## Escherichia coli yojI ABC transporter ATP-binding/permease protein YojI

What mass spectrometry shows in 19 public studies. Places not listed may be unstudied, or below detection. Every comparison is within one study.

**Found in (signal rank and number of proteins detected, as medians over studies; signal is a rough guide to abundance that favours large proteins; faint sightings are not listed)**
* cultured cells (Escherichia coli with Escherichia virus T7)  #1300 of 2700 (1 study)
* cultured cells  #1300 of 2300 (9 studies, middle half 1200 to 1500)
* biofilm  #1700 of 2400 (1 study)

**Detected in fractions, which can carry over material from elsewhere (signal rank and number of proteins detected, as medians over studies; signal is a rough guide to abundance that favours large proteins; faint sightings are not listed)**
* cultured cells, membrane vesicles, gradient fraction 5  #310 of 2000 (1 study)
* cultured cells, membrane vesicles, gradient fraction 4  #310 of 2000 (1 study)
* cultured cells, protein aggregates  #360 of 2400 (1 study)
* cultured cells, membrane vesicles, gradient fraction 3  #320 of 1600 (1 study)
* cultured cells, membrane vesicles, gradient fraction 6  #370 of 2000 (1 study)
* cultured cells, membranes  #470 of 2000 (1 study)
* cultured cells, membrane vesicles, gradient fraction 7  #540 of 2000 (1 study)
* cultured cells, membrane vesicles, gradient fraction 11  #530 of 1900 (1 study)

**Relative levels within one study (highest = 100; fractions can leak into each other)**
* fractions of cultured cells: membrane vesicles, gradient fraction 4 100, membrane vesicles, gradient fraction 5 88, membrane vesicles, gradient fraction 3 84, membrane vesicles, gradient fraction 6 69, down to membrane vesicles 29

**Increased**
* fur deletion vs wild type, anaerobic growth, in uropathogenic Escherichia coli CFT073 cells grown in MOPS glucose minimal medium: 14× (n=3)
* fur ryhB double deletion vs wild type, anaerobic growth, in uropathogenic Escherichia coli CFT073 cells grown in MOPS glucose minimal medium: 12× (n=3)
* fur ryhB double deletion vs wild type, aerobic growth, in uropathogenic Escherichia coli CFT073 cells grown in MOPS glucose minimal medium: 1.6× (n=3)
* aerobic vs anaerobic growth, wild type, in uropathogenic Escherichia coli CFT073 cells grown in MOPS glucose minimal medium: 9.5× (n=3); this study has 5 more such comparisons
* 90 min outgrowth vs stationary phase (0 min), in Escherichia coli K-12 cells growing in LB: quantified only in 90 min (n=2)
* hfq deletion vs wild type, in Escherichia coli K-12 MG1655 cells grown in Gutnick minimal medium and nitrogen-starved for 24 h: 1.6× (n=3)
* lon E240K suppressor vs rnpA49 parent, both at 30 C, in Escherichia coli K-12 MG1655 cultures: 1.4× (n=2)

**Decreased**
* norvaline added vs no addition, editing-deficient IleRS, in Escherichia coli K-12 cells: 1.6× (n=4)
* 20S particles vs 30S particles, both in rneΔMTS strain, in 20S particles from sucrose gradients of Escherichia coli K-12 cells vs 30S ribosomal particles from sucrose gradients of Escherichia coli K-12 cells: 3.1× (n=3)
* nitroxoline-resistant mutant M1 vs wild type, in Escherichia coli ATCC 25922 grown to early stationary phase in Mueller-Hinton broth: 1.5× (n=4)
* recA deletion vs wild type, both treated with ciprofloxacin, in Escherichia coli ATCC 25922 cultures in LB medium: 1.6× (n=6)